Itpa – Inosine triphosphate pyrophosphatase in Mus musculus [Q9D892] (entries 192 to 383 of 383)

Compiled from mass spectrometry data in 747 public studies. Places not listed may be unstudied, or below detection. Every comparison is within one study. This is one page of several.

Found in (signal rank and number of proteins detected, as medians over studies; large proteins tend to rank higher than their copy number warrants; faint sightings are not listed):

bone marrow inflammatory monocytes  no. 1800 of 6700 (1 study)
J774A.1 cells  no. 1700 of 5900 (1 study)
aorta  no. 1500 of 4400 (3 studies, 1500 to 2400)
Paneth cells (Mus musculus with Salmonella enterica)  no. 1500 of 4600 (1 study)
splenic CD4+ T cells  no. 940 of 1700 (1 study)
Ba/F3 cells  no. 1600 of 4900 (3 studies, 930 to 1600)
T cells  no. 1800 of 6100 (3 studies, 1500 to 2000)
immortalized bone marrow-derived macrophages  no. 1500 of 4400 (5 studies, 700 to 1700)
bone marrow-derived macrophages  no. 1700 of 5100 (11 studies, middle half 1300 to 1800)
NCU10K cells  no. 1400 of 3600 (1 study)
gonadal white adipocytes  no. 2000 of 7600 (1 study)
MIN6 cells  no. 2100 of 8300 (1 study)
RAW264.7 cells (Mus musculus with Streptococcus suis)  no. 1200 of 2800 (1 study)
muscle satellite cells  no. 1200 of 2700 (1 study)
mIMCD-3 cells  no. 1700 of 5100 (2 studies, 1400 to 2000)
sublingual gland  no. 1500 of 3900 (1 study)
GT1-7 cells  no. 1400 of 3700 (1 study)
astrocytes  no. 2000 of 6800 (2 studies, 1300 to 2600)
Paneth cells  no. 1600 of 4600 (1 study)
naive CD8+ T cells  no. 1600 of 4700 (2 studies, 1500 to 1700)
2-cell embryo  no. 1100 of 2200 (1 study)
cerebrospinal fluid  no. 1000 of 1900 (3 studies, 1000 to 1200)
ventral tegmental area  no. 1400 of 3200 (1 study)
posterior presomitic mesoderm  no. 2000 of 7400 (1 study)
nucleus accumbens  no. 980 of 1700 (4 studies, 710 to 1200)
1-cell embryo  no. 1200 of 2500 (1 study)
alveolar type 2 cells  no. 1500 of 3700 (1 study)
cortical GFP-negative cells  no. 1500 of 3900 (2 studies, 1100 to 2000)
tail tendon  no. 1200 of 2300 (1 study)
microglia  no. 1900 of 6100 (8 studies, middle half 1400 to 2200)
prostate  no. 1300 of 3100 (2 studies, 1200 to 1500)
somites  no. 2100 of 7500 (1 study)
anterior presomitic mesoderm  no. 2100 of 7500 (1 study)
mixed forebrain culture  no. 1400 of 3300 (1 study)
kidney (Mus musculus with Mouse kidney parvovirus)  no. 1100 of 2100 (1 study)
type II pneumocytes  no. 980 of 1600 (1 study)
hippocampal CA pyramidal cell layer  no. 1500 of 3800 (1 study)
hematopoietic stem cells  no. 1700 of 5100 (2 studies, 890 to 2600)
submandibular gland  no. 1500 of 3900 (1 study)
Th2 cells  no. 2100 of 7200 (2 studies, 1400 to 2800)
ileum  no. 1900 of 6100 (1 study)
left atrium  no. 1800 of 5300 (2 studies, 750 to 2800)
Hoxb8-derived neutrophils  no. 1600 of 3900 (1 study)
E0771 cells  no. 1900 of 6000 (1 study)
Purkinje cells  no. 1300 of 2600 (1 study)
glomeruli  no. 2500 of 9700 (1 study)
brain endothelial cells  no. 1700 of 4300 (5 studies, 1100 to 2100)
right atrium  no. 1900 of 5500 (2 studies, 700 to 3100)
cortical thymic epithelial cells  no. 1400 of 2900 (1 study)
diaphragm  no. 2000 of 6100 (1 study)
hepatocytes  no. 1800 of 5300 (4 studies, 660 to 3100)
RIL-175 cells  no. 1100 of 1900 (1 study)
NIH-3T3 cells  no. 1700 of 4600 (8 studies, middle half 1300 to 2100)
triceps brachii muscle  no. 1200 of 2000 (1 study)
KPK cells  no. 1600 of 3700 (1 study)
C2C12 myoblasts  no. 1100 of 1700 (1 study)
lymph node T cells  no. 2200 of 7000 (1 study)
kidney medullary cells  no. 1700 of 4200 (1 study)
forepaw  no. 1600 of 3500 (1 study)
naive CD4+ T cells  no. 1500 of 3100 (1 study)
back skin  no. 1600 of 3600 (1 study)
leukemia stem cells  no. 2100 of 6100 (2 studies, 1800 to 2400)
flexor digitorum brevis muscle  no. 1100 of 1700 (1 study)
spleen B cells  no. 2100 of 5900 (2 studies, 1300 to 2800)
bone marrow neutrophils  no. 1700 of 4000 (3 studies, 1600 to 2200)
T-cell blasts  no. 1800 of 4100 (1 study)
Th17 cells  no. 1900 of 4600 (2 studies, 1400 to 2400)
colon epithelial cells  no. 1900 of 4700 (5 studies, 700 to 3100)
lung tumor-derived cells  no. 1300 of 2000 (1 study)
abscess interface (Mus musculus with Staphylococcus aureus)  no. 1300 of 2200 (1 study)
B cells  no. 2200 of 6000 (3 studies, 2200 to 3500)
fibroblasts  no. 2300 of 6400 (2 studies, 1400 to 3200)
sperm  no. 2000 of 4600 (2 studies, 1700 to 2300)
splenic red pulp macrophages  no. 2300 of 6400 (1 study)
inhibitory forebrain neurons  no. 1800 of 3800 (1 study)
Hoxb8-FL cells  no. 1500 of 2600 (1 study)
intestinal epithelial cells  no. 2500 of 7300 (1 study)
cardiomyocytes  no. 2300 of 5800 (2 studies, 1300 to 3300)
gastric epithelial cells  no. 2000 of 4400 (1 study)
lung adenocarcinoma cells  no. 2300 of 5500 (1 study)
B16 cells  no. 2300 of 5600 (1 study)
peritoneal mast cells  no. 2100 of 4700 (1 study)
heart infarct border zone  no. 1700 of 2900 (1 study)
bone marrow-derived macrophages (Mus musculus with Mycobacterium avium)  no. 1400 of 2100 (1 study)
skin  no. 1600 of 2700 (3 studies, 990 to 2400)
bone marrow monocytes  no. 2000 of 4100 (1 study)
aortic root  no. 1500 of 2400 (1 study)
bone marrow-derived dendritic cells  no. 1800 of 3200 (1 study)
preosteoclasts  no. 2400 of 5600 (1 study)
skin fibroblasts  no. 2300 of 5400 (1 study)
MEF cells  no. 2300 of 5100 (1 study)
induced regulatory T cells  no. 2000 of 3800 (1 study)
cortical astrocytes  no. 2000 of 3900 (2 studies, 770 to 3200)
LLC cells  no. 2400 of 5500 (1 study)
mesangial cells  no. 2000 of 3500 (1 study)
small intestine epithelium  no. 2200 of 4200 (2 studies, 1900 to 2400)
circle of Willis  no. 2100 of 4000 (1 study)
colon (Mus musculus with Citrobacter rodentium)  no. 2300 of 4700 (1 study)
glomerular endothelial cells  no. 2200 of 4000 (1 study)
NSC-34 cells  no. 2800 of 6300 (1 study)
3T3-L1 adipocytes  no. 1900 of 3000 (1 study)
peritoneal exudate cells  no. 2500 of 4700 (1 study)
synovial fluid cells  no. 2000 of 3100 (1 study)
Y1 cells  no. 2100 of 3400 (1 study)
podocytes  no. 2700 of 5500 (2 studies, 2200 to 3300)
spinal cord macrophages  no. 3400 of 8400 (1 study)
liver sinusoidal endothelial cells  no. 3100 of 6500 (1 study)
KP-1 cells  no. 2400 of 3600 (1 study)
activated CD4+ T cells  no. 2700 of 4600 (2 studies)
N9 microglia  no. 3300 of 6300 (1 study)
liver endothelial cells  no. 2700 of 4100 (1 study)
tenocytes  no. 3800 of 6200 (1 study)
blood myeloid cells  no. 4200 of 6000 (1 study)

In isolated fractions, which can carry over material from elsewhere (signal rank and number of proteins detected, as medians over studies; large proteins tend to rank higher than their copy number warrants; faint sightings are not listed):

cortical neuron neurites, neurites  no. 330 of 4500 (1 study)
cerebral cortex, cytosol  no. 530 of 8200 (1 study)
hippocampus, cytosol  no. 520 of 7800 (1 study)
cortical neuron soma, soma  no. 510 of 5800 (1 study)
kidney, nuclear extract  no. 590 of 7200 (1 study)
cortical cultures, culture medium  no. 360 of 2500 (1 study)
cortical cultures, culture medium (Mus musculus with Human alphaherpesvirus 1)  no. 370 of 2600 (1 study)
cancer-associated fibroblasts, culture medium  no. 510 of 3400 (1 study)
striatum, synaptosomes  no. 960 of 7800 (1 study)
MC38 cells, culture medium  no. 480 of 1800 (1 study)
cerebral cortex, synaptosomes  no. 1100 of 8100 (1 study)
brain microvessels, microvascular fragments  no. 1100 of 9100 (1 study)
embryonic stem cells, nucleus  no. 830 of 4200 (1 study)
lung, nuclear extract  no. 1100 of 7400 (1 study)
gonadal white adipocytes, culture medium  no. 1100 of 6900 (1 study)
bone marrow, cytoplasm  no. 1400 of 7300 (1 study)
astrocytes, culture medium  no. 920 of 3400 (1 study)
liver, nuclear extract  no. 1300 of 6500 (1 study)
hepatic stellate cells, cytosol  no. 920 of 3100 (1 study)
bone marrow neutrophils, neutrophil extracellular traps  no. 1200 of 4600 (1 study)
C2C12 cells, cytoplasm  no. 1400 of 6900 (1 study)
hippocampus, synaptosomes  no. 1500 of 6600 (2 studies, 1400 to 1500)
brain endothelial cells, extracellular vesicles  no. 1300 of 4900 (1 study)
MH-S cells, extracellular vesicles  no. 1200 of 4300 (1 study)
stem cells, chromatin  no. 1300 of 4300 (1 study)
bone marrow, membranes  no. 2200 of 8900 (1 study)
liver, cytoplasm  no. 1900 of 6600 (1 study)
cerebral cortex, synaptoneurosomes  no. 2500 of 8600 (1 study)

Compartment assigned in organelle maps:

cytosol  E14TG2a cells
cytoplasm  liver

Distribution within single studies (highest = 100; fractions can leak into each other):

thymus 100, spleen 53, lung 27, kidney 19
BV-2 cells 100, cultured microglia 40, microglia 25
brain 100, spleen 76, gonadal adipose tissue 74, bone marrow 71, down to skeletal muscle 39
dorsal spinal cord 100, sciatic nerve 77, paw skin 61, dorsal root ganglion 43
fractions of neural stem cells: cytosol 100, whole 46, nucleus 6
hippocampus 100, frontal cortex 88, septum 86, striatum 81, down to cerebellum 50

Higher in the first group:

trametinib plus nintedanib (3 days) vs untreated — secreted proteins in concentrated culture supernatant of mouse 9091 pancreatic cancer cells — 1.5× (n=3)
Cstb knockout vs wild type — cerebellar synaptosomes of postnatal day 14 mice — 2.3× (n=5)
Lonp1 siRNA knockdown (48 h) vs non-targeting siRNA — immortalized mouse embryonic fibroblasts — 2.4× (n=3)
Clpp knockout plus Lonp1 knockdown vs control — immortalized mouse embryonic fibroblasts — 2.4× (n=3)
Lonp1 siRNA knockdown vs non-targeting siRNA, both in Clpp knockout cells — immortalized mouse embryonic fibroblasts — 2.3× (n=3)
Dmxl1 and Dmxl2 double knockout vs control sgRNA — conditioned Opti-MEM medium (secretome) of doxycycline-induced Cas9 mouse embryonic fibroblasts — 1.7× (n=5)
48 h vs 0 h — mouse embryonic stem cell-derived gastruloids — 1.6× (n=3)
72 h vs 0 h — mouse embryonic stem cell-derived gastruloids — 1.6× (n=3)
96 h vs 0 h — mouse embryonic stem cell-derived gastruloids — 1.5× (n=3)
Pam3CSK4 priming then transfected Kdo2-lipid A vs untreated — immortalized bone-marrow-derived macrophages from mice — 1.6× (n=3)
Pam3CSK4 priming then transfected lipid IVa vs untreated — immortalized bone-marrow-derived macrophages from mice — 1.5× (n=3)
hepatocyte-specific Atg7 knockout vs control — cytoplasmic fraction of livers from 3-month-old C57BL/6 mice — 1.7×
DMXAA (4 h) vs DMSO — serum-free conditioned medium of mouse RAW264.7 macrophage cells — 1.6× (n=3)

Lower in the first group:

Compound 27 Elovl1 inhibitor (7 days) vs vehicle — membrane fraction of bone marrow cells from INR leukemic mice co-cultured with bone marrow endothelial cells — 2.1× (n=3)
wild-type C. rodentium-attached cells (6 dpi) vs uninfected — EpCAM+ colonic epithelial cells sorted from distal colon of C57BL/6 mice — 2.1× (n=3)
CRM12 C. rodentium-attached cells (6 dpi) vs uninfected — EpCAM+ colonic epithelial cells sorted from distal colon of C57BL/6 mice — 1.8× (n=3)
C. rodentium-attached vs non-attached cells, wild-type infection at 6 dpi — EpCAM+ colonic epithelial cells sorted from distal colon of C57BL/6 mice — 1.4× (n=3)
C. rodentium-attached vs non-attached cells, CRM12 infection at 6 dpi — EpCAM+ colonic epithelial cells sorted from distal colon of C57BL/6 mice — 1.3× (n=3)
CYLD-deficient vs wild-type, day 3 of reprogramming — mouse embryonic fibroblasts and early iPSC colonies during reprogramming with Yamanaka factors — 2.9× (n=3)
CYLD-deficient vs wild-type, day 4 of reprogramming — mouse embryonic fibroblasts and early iPSC colonies during reprogramming with Yamanaka factors — 2.7× (n=3)
wild-type Citrobacter rodentium infection vs uninfected — intestinal epithelial cells isolated from the colon of mice — 1.4× (n=2)
Apc/Smad4 intestinal cancer cachexia vs wild-type littermates, males — liver of C57BL/6N-background mice — 1.3× (n=2)

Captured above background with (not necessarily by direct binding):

Myc-BirA*-TRIM67 deltaRING pull-down vs Myc-BirA* alone — streptavidin pull-downs of biotinylated proteins from cultured mouse embryonic cortical neurons — 2.2× (n=2)
10 µM sterculic acid vs vehicle, no LPS — streptavidin pull-downs of biotin-tetrazine clicked proteins from mouse DC2.4 dendritic cells — 3.3× (n=3)
10 µM sterculic acid vs vehicle, both after 100 ng/mL LPS for 24 h — streptavidin pull-downs of biotin-tetrazine clicked proteins from mouse DC2.4 dendritic cells — 3.5× (n=3)
DBT antibody IP vs IgG IP, wild-type mice — anti-DBT immunoprecipitates from heart lysates of mice — quantified only in DBT IP WT (n=3)

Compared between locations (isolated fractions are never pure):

MoVes vs large EVs — extracellular vesicles from mouse 4T1 breast cancer cells — 1.8× lower (n=3)
brain capillary fraction vs whole brain lysate — Mus musculus — 6.3× lower (n=4)
isolated brain endothelial cells vs full brain tissue — Mus musculus — 2.6× lower (n=4)
cerebellum vs frontal cortex — Mus musculus — 1.8× lower (n=8)
GFP-positive interneurons vs GFP-negative cells, both sham — Mus musculus — 1.7× higher (n=6)
dorsal spinal cord vs dorsal root ganglia — Mus musculus — 2.2× higher (n=6)
kidney vs brain — Mus musculus — 1.4× lower (n=2)
kidney vs liver, ZT4 — Mus musculus nuclear extract — 2.7× higher (n=3)
kidney vs liver, ZT7 — Mus musculus nuclear extract — 1.7× higher (n=3)
liver vs brain — Mus musculus — 1.4× lower (n=2)
nucleus vs whole cell input — mouse neural stem cells — 7.5× lower (n=4)
nucleus vs cytosol — mouse neural stem cells — 17× lower (n=4)
sorted mast cells vs total peritoneal exudate cells — Mus musculus — 1.8× higher (n=6)
pDC vs cDC2 — Mus musculus — 4.5× higher (n=4)
epithelial cell-enriched fraction vs whole jejunum tissue — Mus musculus — 1.7× lower (n=9)
TIS vs parental cell lysate — Mus musculus T-cell blasts — 2.4× lower (n=3)
thymus vs spleen — Mus musculus — 1.6× higher (n=3)